## FKBP11, Peptidyl-prolyl cis-trans isomerase FKBP11 in Homo sapiens (entries 1 to 206 of 619)

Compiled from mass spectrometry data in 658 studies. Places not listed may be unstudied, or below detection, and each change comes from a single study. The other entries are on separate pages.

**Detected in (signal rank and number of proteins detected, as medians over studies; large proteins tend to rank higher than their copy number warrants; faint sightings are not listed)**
- hepatic progenitor cells: rank 110 of 3400 (1 study)
- exocrine pancreas: rank 250 of 5800 (2 studies, 150 to 340)
- placental villi (Homo sapiens with Zika virus): rank 180 of 3200 (1 study)
- induced hepatocytes: rank 250 of 5900 (1 study)
- hepatocyte-like cells: rank 230 of 3300 (1 study)
- pancreas: rank 260 of 3600 (6 studies, 150 to 2900)
- AMO-1 cells: rank 370 of 5300 (1 study)
- placental villi: rank 320 of 3200 (1 study)
- Huh7 cells (Homo sapiens with Dengue virus): rank 260 of 1800 (1 study)
- gingival epithelial cells: rank 210 of 1100 (1 study)
- IMR-90 cells: rank 640 of 7500 (1 study)
- Huh-7 Lunet cells: rank 400 of 2700 (1 study)
- Huh7 cells: rank 650 of 6900 (11 studies, middle half 420 to 1100)
- RPMI-8226 cells: rank 550 of 4900 (3 studies, 450 to 1400)
- exocrine pancreas parenchyma: rank 400 of 2500 (1 study)
- cultured adipocytes: rank 650 of 6000 (1 study)
- hTERT-BJ-5ta fibroblasts: rank 410 of 2300 (1 study)
- pancreatic islets: rank 580 of 4700 (3 studies, 490 to 700)
- SeAx cells: rank 520 of 3500 (1 study)
- Huh7 cells (Homo sapiens with Severe acute respiratory syndrome coronavirus 2): rank 800 of 7600 (1 study)
- H460 cells: rank 510 of 3000 (1 study)
- OE19 cells: rank 540 of 3200 (1 study)
- granulosa cells: rank 600 of 4000 (4 studies, 460 to 1100)
- MKN45 cells: rank 500 of 2400 (1 study)
- CD8+ CAR-T cells: rank 810 of 6400 (1 study)
- vertebra bone marrow: rank 750 of 5400 (1 study)
- Huh7 cells (Homo sapiens with Poliovirus): rank 430 of 1800 (1 study)
- NUGC-4 cells: rank 490 of 2300 (1 study)
- skull bone marrow: rank 690 of 4300 (1 study)
- diffuse intrinsic pontine glioma cells: rank 640 of 3800 (1 study)
- KYSE-270 cells: rank 980 of 8300 (1 study)
- prostate cancer cells: rank 770 of 4200 (2 studies, 330 to 1200)
- KM12SM cells: rank 970 of 6700 (1 study)
- epithelial cells: rank 640 of 2900 (1 study)
- HFF-1 cells (Homo sapiens with Human betaherpesvirus 5): rank 870 of 5100 (1 study)
- Flp-In T-REx 293 cells: rank 1100 of 8300 (1 study)
- HMC3 cells: rank 1100 of 8100 (2 studies, 220 to 2000)
- colorectal adenoma: rank 900 of 5200 (2 studies, 810 to 1000)
- fibroblasts: rank 980 of 5700 (6 studies, 540 to 3900)
- SW1463 cells: rank 1200 of 8600 (1 study)
- pelvis bone marrow: rank 980 of 5500 (1 study)
- articular chondrocytes: rank 1100 of 7200 (1 study)
- HD-MB03 cells: rank 870 of 4300 (2 studies, 600 to 1100)
- Huh7 cells (Homo sapiens with Zika virus): rank 580 of 1800 (1 study)
- aortic smooth muscle cells: rank 990 of 5300 (1 study)
- lentoid bodies: rank 1300 of 8700 (1 study)
- mesangial cells: rank 1200 of 6800 (1 study)
- endometrial stromal cells: rank 500 of 1300 (1 study)
- DKFZ-BT66 cells: rank 1100 of 5700 (1 study)
- Huh7 cells (Homo sapiens with SARS coronavirus): rank 1100 of 6500 (1 study)
- primary hepatocytes: rank 1000 of 5400 (2 studies, 810 to 1300)
- duodenum: rank 550 of 1500 (1 study)
- dermal fibroblasts: rank 1100 of 5700 (9 studies, middle half 680 to 1700)
- rectal cancer: rank 940 of 4000 (1 study)
- BJ fibroblasts: rank 740 of 2500 (1 study)
- pancreatic tumor: rank 1300 of 7600 (3 studies, 780 to 2600)
- RKO cells: rank 1100 of 4700 (8 studies, middle half 740 to 1400)
- SW620 cells: rank 1100 of 5000 (6 studies, 540 to 2400)
- liver microtissues: rank 560 of 1300 (1 study)
- MM.1S cells: rank 1200 of 5600 (8 studies, middle half 850 to 2800)
- HMy2.C1R cells: rank 1400 of 7700 (1 study)
- SW480 cells: rank 1300 of 6900 (7 studies, 680 to 2800)
- Ramos cells: rank 1200 of 5500 (4 studies, 730 to 1400)
- KMS-34 cells: rank 1100 of 4700 (1 study)
- Huh7 cells (Homo sapiens with MERS coronavirus): rank 1400 of 6900 (1 study)
- myotubes: rank 1000 of 3700 (2 studies, 440 to 1600)
- 3D bone model: rank 960 of 3300 (1 study)
- hepatic stellate cells: rank 1300 of 6400 (1 study)
- astrocytes (Homo sapiens with Human immunodeficiency virus 1 with Severe acute respiratory syndrome coronavirus 2): rank 1300 of 5600 (1 study)
- KM12C cells: rank 1400 of 6800 (1 study)
- 451Lu cells: rank 1100 of 4000 (1 study)
- bile duct: rank 1200 of 4600 (1 study)
- A375R cells: rank 1300 of 5600 (1 study)
- cholangiocytes: rank 1500 of 7500 (1 study)
- cytotrophoblast progenitor cells: rank 960 of 2900 (1 study)
- HUVEC: rank 1400 of 6500 (5 studies, 1100 to 3100)
- astrocytes (Homo sapiens with Severe acute respiratory syndrome coronavirus 2): rank 1300 of 5600 (1 study)
- bone marrow mesenchymal stromal cells: rank 1300 of 4800 (2 studies, 1100 to 1400)
- LP-1 cells: rank 1600 of 8100 (1 study)
- lymphoma cell lines: rank 1700 of 9100 (1 study)
- VL-17A cells: rank 1400 of 6100 (1 study)
- ES-2 cells: rank 1300 of 4800 (1 study)
- H1975 cells: rank 1000 of 3000 (1 study)
- jejunal mucosa: rank 1500 of 6400 (1 study)
- umbilical vein endothelial cells: rank 1400 of 5900 (3 studies, 900 to 2000)
- chorionic villi: rank 630 of 1100 (2 studies, 370 to 890)
- OPM-2 cells: rank 1700 of 8100 (1 study)
- T-REx-293 cells: rank 1800 of 8900 (1 study)
- bone marrow mesenchymal stem cells: rank 1400 of 5500 (2 studies, 1000 to 1800)
- Caco-2 cells: rank 1300 of 4500 (5 studies, 560 to 2100)
- olfactory neuroepithelial cells: rank 1000 of 2900 (1 study)
- RERF-LC-KJ cells: rank 1100 of 3300 (1 study)
- prostate tumor orthograft (Homo sapiens with Mus musculus): rank 990 of 2700 (1 study)
- SW1990 cells: rank 1600 of 7000 (1 study)
- Hs 578T cells: rank 1500 of 5800 (1 study)
- NCI-H2030 cells: rank 1500 of 5600 (2 studies, 1400 to 1500)
- bone marrow stromal stem cells: rank 1200 of 3700 (1 study)
- CD4+ T cells: rank 1700 of 7700 (3 studies, 1300 to 2100)
- cartilage chondrocytes: rank 1100 of 3100 (1 study)
- cardiac fibroblasts: rank 1100 of 3200 (2 studies, 1000 to 1200)
- coronary artery smooth muscle cells: rank 1200 of 3600 (2 studies, 900 to 1500)
- liver spheroids: rank 1200 of 3700 (2 studies, 640 to 1800)
- pancreatic stroma: rank 890 of 2000 (1 study)
- colorectal cancer organoids: rank 1600 of 6200 (1 study)
- HFF-1 cells: rank 1400 of 4700 (4 studies, 770 to 1900)
- testicular peritubular cells: rank 1000 of 2600 (2 studies, 800 to 1200)
- myospheres: rank 1000 of 2500 (1 study)
- mobilized peripheral blood CD34+ cells: rank 1800 of 8300 (1 study)
- SD-1 cells: rank 1500 of 5700 (1 study)
- skull: rank 1500 of 5100 (1 study)
- myoblasts: rank 1200 of 3400 (1 study)
- endothelial colony forming cells: rank 1900 of 8300 (1 study)
- skin fibroblasts: rank 1300 of 3800 (7 studies, 230 to 2000)
- UPMM3 cells: rank 1200 of 3200 (1 study)
- HT-29 cells: rank 2000 of 9100 (3 studies, 1600 to 3200)
- hepatocyte spheroids: rank 1200 of 3200 (3 studies, 950 to 1800)
- tonsil: rank 1500 of 5000 (1 study)
- myoblasts (Homo sapiens with Zika virus): rank 1200 of 3300 (1 study)
- imBMEP-A cells: rank 1200 of 3500 (1 study)
- blood outgrowth endothelial cells: rank 1900 of 8300 (1 study)
- tumor pericytes: rank 1600 of 5600 (1 study)
- synovial fibroblasts: rank 1600 of 6000 (1 study)
- pancreatic neuroendocrine neoplasm: rank 1800 of 7000 (1 study)
- BJ-5ta cells: rank 1700 of 6400 (1 study)
- valve interstitial cells: rank 1800 of 7600 (1 study)
- SK-MEL-28 cells: rank 1800 of 7000 (2 studies, 1200 to 2300)
- sperm: rank 1500 of 5000 (4 studies, 660 to 2500)
- H226 cells: rank 1200 of 3100 (1 study)
- T cells: rank 1400 of 4400 (5 studies, 820 to 1700)
- WPMY-1 cells: rank 1200 of 3100 (1 study)
- SGBS preadipocytes: rank 1100 of 2600 (1 study)
- astrocytes: rank 1600 of 5600 (1 study)
- cultured cancer cells: rank 2000 of 8300 (1 study)
- gingival fibroblasts (Homo sapiens with Human alphaherpesvirus 1): rank 1600 of 5200 (1 study)
- RC-K8 cells: rank 1900 of 7800 (1 study)
- vertebra: rank 1700 of 5700 (1 study)
- activated CD4+ T cells: rank 1300 of 3400 (1 study)
- differentiated neural progenitor cells: rank 1700 of 5900 (1 study)
- MCF7-TR cells: rank 1300 of 3100 (1 study)
- KM12 cells: rank 1700 of 5500 (2 studies, 910 to 2400)
- skin tumor: rank 1800 of 6500 (1 study)
- CD4+ CAR-T cells: rank 1600 of 5100 (1 study)
- HGEK-16 gingival keratinocytes (Homo sapiens with Aggregatibacter actinomycetemcomitans): rank 1300 of 3300 (1 study)
- liver: rank 1600 of 4700 (19 studies, middle half 1200 to 2100)
- fibroblasts (Homo sapiens with Human betaherpesvirus 5): rank 1900 of 6900 (1 study)
- UPMM2 cells: rank 1200 of 3000 (1 study)
- melanoma tumor: rank 1200 of 2700 (1 study)
- memory T cells: rank 1700 of 5500 (1 study)
- Caco-2 cells (Homo sapiens with Severe acute respiratory syndrome coronavirus 2): rank 1600 of 5100 (4 studies, 1100 to 3300)
- pericytes (Homo sapiens with Severe acute respiratory syndrome coronavirus 2): rank 1900 of 6500 (1 study)
- iPSC-derived endothelial cells: rank 1900 of 6700 (1 study)
- CD8+ T cells: rank 1200 of 2800 (2 studies, 840 to 1600)
- NCI-H838 cells: rank 1300 of 3100 (1 study)
- 92-1 cells: rank 1300 of 2900 (1 study)
- pericytes (Homo sapiens with Human immunodeficiency virus 1 with Severe acute respiratory syndrome coronavirus 2): rank 1900 of 6500 (1 study)
- craniopharyngioma: rank 1400 of 3600 (1 study)
- BLM cells: rank 2000 of 7700 (1 study)
- skeletal muscle myotubes: rank 1400 of 3600 (1 study)
- AsPC-1 cells: rank 1900 of 6700 (1 study)
- SU.86.86 cells: rank 2100 of 7900 (1 study)
- SiHa cells (Homo sapiens with Human papillomavirus type 16): rank 1500 of 3900 (1 study)
- AC16 cells (Homo sapiens with Severe acute respiratory syndrome coronavirus 2): rank 1600 of 4400 (1 study)
- liver endothelial cells: rank 2200 of 8400 (1 study)
- H4 cells: rank 1700 of 5100 (1 study)
- brain endothelial cells: rank 2200 of 8500 (1 study)
- C1R cells: rank 1100 of 2200 (1 study)
- pelvis: rank 1800 of 5400 (1 study)
- oral squamous cell carcinoma: rank 1600 of 4600 (1 study)
- T24 cells: rank 1900 of 6400 (2 studies, 1800 to 2100)
- MelJuSo cells: rank 1700 of 5000 (2 studies, 1100 to 2400)
- stem cell-derived islets: rank 1700 of 4700 (1 study)
- Huh1 cells: rank 1900 of 5900 (2 studies, 1500 to 2300)
- coronary artery endothelial cells: rank 1500 of 3900 (4 studies, 840 to 2700)
- gastric cancer cell lines: rank 2100 of 7500 (1 study)
- dermal lymphatic endothelial cells: rank 1700 of 4600 (1 study)
- pheochromocytoma cells: rank 1500 of 3600 (1 study)
- iPSC-derived cardiomyocytes: rank 2300 of 8800 (2 studies, 1200 to 3400)
- NCI-H1975 cells: rank 2200 of 7900 (1 study)
- EA.hy926 cells: rank 2200 of 7900 (2 studies, 1100 to 3300)
- lung tumor: rank 1700 of 4700 (5 studies, 980 to 3500)
- colon: rank 1700 of 4400 (6 studies, 730 to 2200)
- 1BR3-hTERT cells: rank 2200 of 7400 (1 study)
- pericytes: rank 2100 of 6500 (1 study)
- hepatocytes: rank 1500 of 3500 (7 studies, 1000 to 2200)
- liver sinusoidal endothelial cells: rank 2100 of 6800 (1 study)
- NCI-H23 cells: rank 2000 of 6100 (2 studies, 1700 to 2300)
- colon mucosa: rank 1800 of 4600 (2 studies)
- CD4+CCR6+ T cells: rank 1800 of 5000 (1 study)
- HGEK-16 gingival keratinocytes (Homo sapiens with Aggregatibacter aphrophilus with Aggregatibacter actinomycetemcomitans): rank 1500 of 3300 (1 study)
- osteoblasts: rank 2200 of 7100 (1 study)
- glioblastoma: rank 2400 of 8300 (2 studies, 1000 to 3700)
- pluripotent stem cells: rank 2000 of 5600 (1 study)
- appendix: rank 1200 of 2000 (1 study)
- mesenchymal stem cells: rank 1800 of 4800 (4 studies, 340 to 3200)
- bone marrow plasma cells: rank 1900 of 4900 (2 studies, 180 to 3500)
- DLD-1 cells: rank 2300 of 7800 (4 studies, 1500 to 2500)
- LNCaP cells: rank 2100 of 6300 (5 studies, 820 to 3300)
- adipose-derived stem cells: rank 1500 of 3100 (1 study)
- trophectoderm-like cells: rank 2500 of 8600 (1 study)
- esophagus: rank 2100 of 5900 (2 studies, 1100 to 3000)
- HGEK-16 gingival keratinocytes (Homo sapiens with Aggregatibacter aphrophilus): rank 1600 of 3300 (1 study)
- CD34+ bone marrow cells: rank 1700 of 4100 (1 study)
- MEL202 R625G-DEG cells: rank 2400 of 7900 (1 study)
- trophectoderm stem cells: rank 1500 of 3000 (1 study)
- pancreatic tumor stroma: rank 1200 of 1900 (1 study)
- A375 cells: rank 2100 of 6000 (13 studies, middle half 1500 to 2900)